## At4g17260 (L-lactate dehydrogenase), Arabidopsis thaliana [AT4G17260]

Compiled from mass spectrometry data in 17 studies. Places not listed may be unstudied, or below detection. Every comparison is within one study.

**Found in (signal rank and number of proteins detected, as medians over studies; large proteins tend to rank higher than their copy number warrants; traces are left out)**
- root; #990 of 7100 (4 studies, 750 to 3100)
- cell suspension culture; #1200 of 4800 (1 study)
- cultured cells; #1100 of 3500 (3 studies, 960 to 1500)
- shoot; #2200 of 6100 (2 studies, 1500 to 3000)
- rosette; #2000 of 4600 (2 studies)
- whole plant; #2500 of 4800 (2 studies, 2200 to 2900)
- seedling; #3000 of 6100 (3 studies, 2000 to 3000)
- leaf; #2500 of 4300 (1 study)

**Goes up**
- seedlings of Arabidopsis thaliana Col-0 | 150 mM NaCl for 2 days vs untreated, in Col-0 | 1.8-fold (n=3)
- Arabidopsis thaliana Col-0 plants | nitrogen starvation vs control with nitrogen | 1.6-fold (n=4)
- Arabidopsis thaliana plants | nitrogen starvation vs control with nitrogen, in atg5 knockout | 1.6-fold (n=4)
- Arabidopsis thaliana plants | nitrogen starvation vs control with nitrogen, in atg7 knockout | 2.3-fold (n=4)
- Arabidopsis thaliana plants | nitrogen starvation vs control with nitrogen, in atg8 nine-gene mutant | 1.8-fold (n=4)